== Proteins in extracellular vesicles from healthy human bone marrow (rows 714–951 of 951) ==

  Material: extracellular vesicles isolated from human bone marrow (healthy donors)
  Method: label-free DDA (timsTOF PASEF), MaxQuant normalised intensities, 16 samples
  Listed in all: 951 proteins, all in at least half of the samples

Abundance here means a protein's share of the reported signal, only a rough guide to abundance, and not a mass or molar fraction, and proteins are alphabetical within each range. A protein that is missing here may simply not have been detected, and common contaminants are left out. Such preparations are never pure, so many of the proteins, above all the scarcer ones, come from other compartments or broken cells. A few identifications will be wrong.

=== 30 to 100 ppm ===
  Short-chain specific acyl-CoA dehydrogenase, mitochondrial (ACADS) [P16219]
  Alkyldihydroxyacetonephosphate synthase, peroxisomal (AGPS) [O00116]
  Apolipoprotein C-II (APOC2) [P02655]
  Actin-related protein 2/3 complex subunit 5 (ARPC5) [O15511]
  Complement component C8 beta chain (C8B) [P07358]
  Complement component C8 gamma chain (C8G) [P07360]
  T-complex protein 1 subunit epsilon (CCT5) [P48643]
  T-complex protein 1 subunit eta (CCT7) [Q99832]
  CD177 antigen (CD177) [Q8N6Q3]
  CD209 antigen (CD209) [Q9NNX6]
  SLAM family member 5 (CD84) [Q9UIB8]
  Complement factor B (CFB) [P00751]
  Chitinase domain-containing protein 1 (CHID1) [Q9BWS9]
  Carboxypeptidase M (CPM) [P14384]
  DnaJ homolog subfamily B member 11 (DNAJB11) [Q9UBS4]
  Enoyl-CoA hydratase, mitochondrial (ECHS1) [P30084]
  Endonuclease domain-containing 1 protein (ENDOD1) [O94919]
  Glutamyl aminopeptidase (ENPEP) [Q07075]
  Endoplasmic reticulum-Golgi intermediate compartment protein 1 (ERGIC1) [Q969X5]
  Fatty acid-binding protein 5 (FABP5) [Q01469]
  Fumarate hydratase, mitochondrial (FH) [P07954]
  Glutamine synthetase (GLUL) [P15104]
  Progranulin (GRN) [P28799]
  Glutathione S-transferase omega-1 (GSTO1) [P78417]
  Hexokinase-1 (HK1) [P19367]
  Immunoglobulin kappa variable 1-12 (IGKV1-12/IGKV1D-12) [A0A0C4DH73]
  Immunoglobulin lambda variable 3-19 (IGLV3-19) [P01714]
  Immunoglobulin lambda variable 5-45 (IGLV5-45/IGLV5-39) [A0A087WSX0]
  Importin subunit beta-1 (KPNB1) [Q14974]
  Apolipoprotein(a) (LPA) [P08519]
  Dolichyl-diphosphooligosaccharide--protein glycosyltransferase subunit MAGT1 (MAGT1) [Q9H0U3]
  Amine oxidase [flavin-containing] B (MAOB) [P27338]
  Cell surface glycoprotein MUC18 (MCAM) [P43121]
  Succinyl-CoA:3-ketoacid coenzyme A transferase 1, mitochondrial (OXCT1) [P55809]
  P2X purinoceptor 1 (P2RX1) [P51575]
  Pyruvate dehydrogenase E1 component subunit beta, mitochondrial (PDHB) [P11177]
  Peflin (PEF1) [Q9UBV8]
  Plexin-B2 (PLXNB2) [O15031]
  Proteasome subunit beta type-1 (PSMB1) [P20618]
  26S proteasome non-ATPase regulatory subunit 2 (PSMD2) [Q13200]
  Ras-related protein Rab-32 (RAB32) [Q13637]
  Ras GTPase-activating protein 3 (RASA3) [Q14644]
  Large ribosomal subunit protein eL20 (RPL18A) [Q02543]
  Saccharopine dehydrogenase-like oxidoreductase (SCCPDH) [Q8NBX0]
  Signal peptidase complex catalytic subunit SEC11A (SEC11A/SEC11B) [P67812]
  Septin-7 (SEPTIN7) [Q16181]
  Neutral amino acid transporter A (SLC1A4) [P43007]
  Proto-oncogene tyrosine-protein kinase Src (SRC) [P12931]
  Dolichyl-diphosphooligosaccharide--protein glycosyltransferase subunit STT3B (STT3B) [Q8TCJ2]
  Syntaxin-binding protein 2 (STXBP2) [Q15833]
  Tropomyosin alpha-1 chain (TPM1) [P09493]
  TYRO protein tyrosine kinase-binding protein (TYROBP) [O43914]
  V-type immunoglobulin domain-containing suppressor of T-cell activation (VSIR) [Q9H7M9]
  Actin-binding protein WASF2 (WASF2) [Q9Y6W5]
  Pancreatic adenocarcinoma up-regulated factor (ZG16B) [Q96DA0]

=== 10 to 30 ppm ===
  Abl interactor 1 (ABI1) [Q8IZP0]
  Alpha-centractin (ACTR1A) [P61163]
  ADP-dependent glucokinase (ADPGK) [Q9BRR6]
  Aflatoxin B1 aldehyde reductase member 2 (AKR7A2) [O43488]
  Cytosolic 10-formyltetrahydrofolate dehydrogenase (ALDH1L1) [O75891]
  Delta-1-pyrroline-5-carboxylate dehydrogenase, mitochondrial (ALDH4A1) [P30038]
  Rho GTPase-activating protein 1 (ARHGAP1) [Q07960]
  Endoplasmic reticulum transmembrane helix translocase (ATP13A1) [Q9HD20]
  Basal cell adhesion molecule (BCAM) [P50895]
  B-cell receptor-associated protein 29 (BCAP29) [Q9UHQ4]
  Cholinesterase (BCHE) [P06276]
  Bridging integrator 2 (BIN2) [Q9UBW5]
  Bisphosphoglycerate mutase (BPGM) [P07738]
  Protein BRICK1 (BRK1) [Q8WUW1]
  Voltage-dependent calcium channel subunit alpha-2/delta-1 (CACNA2D1) [P54289]
  Calumenin (CALU) [O43852]
  Caveolae-associated protein 2 (CAVIN2) [O95810]
  T-complex protein 1 subunit beta (CCT2) [P78371]
  T-complex protein 1 subunit delta (CCT4) [P50991]
  Charged multivesicular body protein 6 (CHMP6) [Q96FZ7]
  Cytoskeleton-associated protein 4 (CKAP4) [Q07065]
  Chloride intracellular channel protein 4 (CLIC4) [Q9Y696]
  Collagen alpha-3(VI) chain (COL6A3) [P12111]
  Src substrate cortactin (CTTN) [Q14247]
  Cytoplasmic FMR1-interacting protein 1 (CYFIP1) [Q7L576]
  Cytoplasmic FMR1-interacting protein 2 (CYFIP2) [Q96F07]
  Aspartate--tRNA ligase, cytoplasmic (DARS1) [P14868]
  D-dopachrome decarboxylase (DDT/DDTL) [P30046]
  Deoxyribose-phosphate aldolase (DERA) [Q9Y315]
  Dolichol-phosphate mannosyltransferase subunit 1 (DPM1) [O60762]
  Dipeptidyl peptidase 4 (DPP4) [P27487]
  Endothelin-converting enzyme 1 (ECE1) [P42892]
  Endoglin (ENG) [P17813]
  Protein EVI2B (EVI2B) [P34910]
  Coagulation factor XII (F12) [P00748]
  Fatty acid synthase (FASN) [P49327]
  Low affinity immunoglobulin gamma Fc region receptor II-a (FCGR2A) [P12318]
  Rab GDP dissociation inhibitor alpha (GDI1) [P31150]
  Beta-galactosidase (GLB1) [P16278]
  Guanine nucleotide-binding protein G(z) subunit alpha (GNAZ) [P19086]
  Guanine nucleotide-binding protein G(I)/G(S)/G(O) subunit gamma-12 (GNG12) [Q9UBI6]
  Glycerol-3-phosphate dehydrogenase [NAD(+)], cytoplasmic (GPD1) [P21695]
  Phospholipid hydroperoxide glutathione peroxidase GPX4 (GPX4) [P36969]
  Growth factor receptor-bound protein 2 (GRB2) [P62993]
  Adenosine 5'-monophosphoramidase HINT2 (HINT2) [Q9BX68]
  Hypoxia up-regulated protein 1 (HYOU1) [Q9Y4L1]
  Intercellular adhesion molecule 1 (ICAM1) [P05362]
  Cation-independent mannose-6-phosphate receptor (IGF2R) [P11717]
  Immunoglobulin heavy variable 1-8 (IGHV1-8) [P0DP01]
  Immunoglobulin heavy variable 2-5 (IGHV2-5) [P01817]
  Immunoglobulin heavy variable 3-73 (IGHV3-73) [A0A0B4J1V6]
  Immunoglobulin lambda variable 3-27 (IGLV3-27) [P01718]
  2-hydroxyacyl-CoA lyase 2 (ILVBL) [A1L0T0]
  Inverted formin-2 (INF2) [Q27J81]
  Integrin alpha-2 (ITGA2) [P17301]
  Integrin alpha-V (ITGAV) [P06756]
  Cytosol aminopeptidase (LAP3) [P28838]
  Galectin-3 (LGALS3) [P17931]
  Galectin-9 (LGALS9/LGALS9B/LGALS9C) [O00182]
  Prolow-density lipoprotein receptor-related protein 1 (LRP1) [Q07954]
  Leucine-rich repeat-containing protein 59 (LRRC59) [Q96AG4]
  Lymphocyte antigen 6 complex locus protein G6f (LY6G6F) [Q5SQ64]
  Alpha-mannosidase 2 (MAN2A1) [Q16706]
  Mesencephalic astrocyte-derived neurotrophic factor (MANF) [P55145]
  Microtubule-associated protein RP/EB family member 1 (MAPRE1) [Q15691]
  Monoglyceride lipase (MGLL) [Q99685]
  Macrophage mannose receptor 1 (MRC1) [P22897]
  NADH dehydrogenase [ubiquinone] 1 alpha subcomplex subunit 8 (NDUFA8) [P51970]
  5'-nucleotidase (NT5E) [P21589]
  Nucleobindin-2 (NUCB2) [P80303]
  Ornithine aminotransferase, mitochondrial (OAT) [P04181]
  N-acetylmuramoyl-L-alanine amidase (PGLYRP2) [Q96PD5]
  Serine/threonine-protein phosphatase PP1-gamma catalytic subunit (PPP1CC/PPP1CA) [P36873]
  Serine/threonine-protein phosphatase 2A 65 kDa regulatory subunit A alpha isoform (PPP2R1A) [P30153]
  cAMP-dependent protein kinase type I-alpha regulatory subunit (PRKAR1A) [P10644]
  Protein kinase C alpha type (PRKCA) [P17252]
  Proteasome subunit alpha type-2 (PSMA2) [P25787]
  Proteasome subunit beta type-5 (PSMB5) [P28074]
  26S proteasome non-ATPase regulatory subunit 6 (PSMD6) [Q15008]
  Prostaglandin G/H synthase 1 (PTGS1) [P23219]
  Tyrosine-protein phosphatase non-receptor type 6 (PTPN6) [P29350]
  Receptor-type tyrosine-protein phosphatase alpha (PTPRA) [P18433]
  Pregnancy zone protein (PZP) [P20742]
  Ras-related protein Rab-21 (RAB21) [Q9UL25]
  Ras-related protein Rab-27B (RAB27B) [O00194]
  Ras-related protein Rab-35 (RAB35) [Q15286]
  Ras-related protein Rab-8A (RAB8A) [P61006]
  Small ribosomal subunit protein RACK1 (RACK1) [P63244]
  RAS guanyl-releasing protein 2 (RASGRP2) [Q7LDG7]
  Radixin (RDX) [P35241]
  Protein RER1 (RER1) [O15258]
  Raftlin (RFTN1) [Q14699]
  Rho-related GTP-binding protein RhoF (RHOF) [Q9HBH0]
  Rho-associated protein kinase 1 (ROCK1) [Q13464]
  Rho-associated protein kinase 2 (ROCK2) [O75116]
  Large ribosomal subunit protein eL8 (RPL7A) [P62424]
  Large ribosomal subunit protein P2 (RPLP2) [P05387]
  Small ribosomal subunit protein uS17 (RPS11) [P62280]
  Small ribosomal subunit protein uS8 (RPS15A) [P62244]
  Small ribosomal subunit protein eS8 (RPS8) [P62241]
  Stearoyl-CoA desaturase (SCD) [O00767]
  Sterol carrier protein 2 (SCP2) [P22307]
  Septin-11 (SEPTIN11) [Q9NVA2]
  Heparin cofactor 2 (SERPIND1) [P05546]
  Alpha-2-antiplasmin (SERPINF2) [P08697]
  Plasma protease C1 inhibitor (SERPING1) [P05155]
  Solute carrier family 2, facilitated glucose transporter member 5 (SLC2A5) [P22732]
  Large neutral amino acids transporter small subunit 1 (SLC7A5) [Q01650]
  Sarcolemmal membrane-associated protein (SLMAP) [Q14BN4]
  Alpha-synuclein (SNCA) [P37840]
  SPARC (SPARC) [P09486]
  Sorcin (SRI) [P30626]
  Hsc70-interacting protein (ST13/ST13P4/ST13P5) [P50502]
  Stress-induced-phosphoprotein 1 (STIP1) [P31948]
  Serine/threonine-protein kinase 10 (STK10) [O94804]
  Stomatin-like protein 2, mitochondrial (STOML2) [Q9UJZ1]
  Dolichyl-diphosphooligosaccharide--protein glycosyltransferase subunit STT3A (STT3A) [P46977]
  Syntaxin-11 (STX11) [O75558]
  Succinate--CoA ligase [ADP/GDP-forming] subunit alpha, mitochondrial (SUCLG1) [P53597]
  Succinate--CoA ligase [GDP-forming] subunit beta, mitochondrial (SUCLG2) [Q96I99]
  Inactive C-alpha-formylglycine-generating enzyme 2 (SUMF2) [Q8NBJ7]
  Synaptotagmin-like protein 4 (SYTL4) [Q96C24]
  Antigen peptide transporter 2 (TAP2) [Q03519]
  Tubulin-specific chaperone A (TBCA) [O75347]
  Transmembrane emp24 domain-containing protein 2 (TMED2) [Q15363]
  Transmembrane protein 205 (TMEM205) [Q6UW68]
  Cell cycle control protein 50A (TMEM30A) [Q9NV96]
  Transmembrane protein 43 (TMEM43) [Q9BTV4]
  Tropomodulin-3 (TMOD3) [Q9NYL9]
  Trem-like transcript 1 protein (TREML1) [Q86YW5]
  Tetraspanin-2 (TSPAN2) [O60636]
  Protein tweety homolog 3 (TTYH3) [Q9C0H2]
  Tubulin alpha-3D chain (TUBA3D/TUBA3C/TUBA3E) [P0DPH8]
  Tubulin alpha-8 chain (TUBA8) [Q9NY65]
  UTP--glucose-1-phosphate uridylyltransferase (UGP2) [Q16851]
  Cytochrome b-c1 complex subunit Rieske, mitochondrial (UQCRFS1) [P47985]
  X-ray repair cross-complementing protein 6 (XRCC6) [P12956]
  CAAX prenyl protease 1 homolog (ZMPSTE24) [O75844]

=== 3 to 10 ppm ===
  Afamin (AFM) [P43652]
  Calcium-transporting ATPase type 2C member 1 (ATP2C1) [P98194]
  Complement C1s subcomponent (C1S) [P09871]
  Complement C5 (C5) [P01031]
  Complement component C6 (C6) [P13671]
  PAT complex subunit CCDC47 (CCDC47) [Q96A33]
  T-cell differentiation antigen CD6 (CD6) [P30203]
  Procollagen galactosyltransferase 1 (COLGALT1) [Q8NBJ5]
  Coatomer subunit alpha (COPA) [P53621]
  Coactosin-like protein (COTL1) [Q14019]
  Cytochrome c (CYCS) [P99999]
  Disheveled-associated activator of morphogenesis 1 (DAAM1) [Q9Y4D1]
  Drebrin (DBN1) [Q16643]
  L-xylulose reductase (DCXR) [Q7Z4W1]
  Dihydropyrimidinase-related protein 2 (DPYSL2) [Q16555]
  ER membrane protein complex subunit 2 (EMC2) [Q15006]
  FH1/FH2 domain-containing protein 1 (FHOD1) [Q9Y613]
  Gamma-glutamylcyclotransferase (GGCT) [O75223]
  Probable non-functional immunoglobulin heavy variable 3-38-3 (IGHV3-38-3) [P0DTE1]
  Leucyl-cystinyl aminopeptidase (LNPEP) [Q9UIQ6]
  Microtubule-associated protein RP/EB family member 2 (MAPRE2) [Q15555]
  Neprilysin (MME) [P08473]
  NADH dehydrogenase [ubiquinone] iron-sulfur protein 3, mitochondrial (NDUFS3) [O75489]
  Polyadenylate-binding protein 1 (PABPC1) [P11940]
  cGMP-specific 3',5'-cyclic phosphodiesterase (PDE5A) [O76074]
  cAMP-dependent protein kinase catalytic subunit alpha (PRKACA) [P17612]
  Sulfhydryl oxidase 1 (QSOX1) [O00391]
  Src kinase-associated phosphoprotein 2 (SKAP2) [O75563]
  Sushi domain-containing protein 1 (SUSD1) [Q6UWL2]
  Heat shock protein 75 kDa, mitochondrial (TRAP1) [Q12931]
  Twinfilin-2 (TWF2) [Q6IBS0]
  Protein unc-13 homolog D (UNC13D) [Q70J99]

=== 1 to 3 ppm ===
  Aldehyde dehydrogenase family 16 member A1 (ALDH16A1) [Q8IZ83]
  Complement component C7 (C7) [P10643]
  Monocyte differentiation antigen CD14 (CD14) [P08571]
  CD48 antigen (CD48) [P09326]
  Elongation factor 1-delta (EEF1D) [P29692]
  Nck-associated protein 1 (NCKAP1) [Q9Y2A7]
  Phosphoglucomutase-1 (PGM1) [P36871]
  cAMP-dependent protein kinase catalytic subunit beta (PRKACB) [P22694]
  Serum amyloid A-1 protein (SAA1) [P0DJI8]

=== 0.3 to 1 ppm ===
  Fibrillin-1 (FBN1) [P35555]
  N-fatty-acyl-amino acid synthase/hydrolase PM20D1 (PM20D1) [Q6GTS8]

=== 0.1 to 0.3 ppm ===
  Galectin-7 (LGALS7) [P47929]
  V-set and immunoglobulin domain-containing protein 8 (VSIG8) [P0DPA2]